CELE_F59E12.1 (Bromo domain-containing protein), Caenorhabditis elegans

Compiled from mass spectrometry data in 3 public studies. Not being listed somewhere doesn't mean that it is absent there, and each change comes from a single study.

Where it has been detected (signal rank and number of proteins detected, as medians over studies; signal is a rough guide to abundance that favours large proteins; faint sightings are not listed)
* young adult; #2600 of 5400 (1 study)
* whole animal; #3900 of 6000 (1 study)

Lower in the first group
* added Sip1 vs no added chaperone [insoluble fraction of lysate from non-synchronized hsp-17 deletion Caenorhabditis elegans heated at 37 °C]: 2-fold (n=4)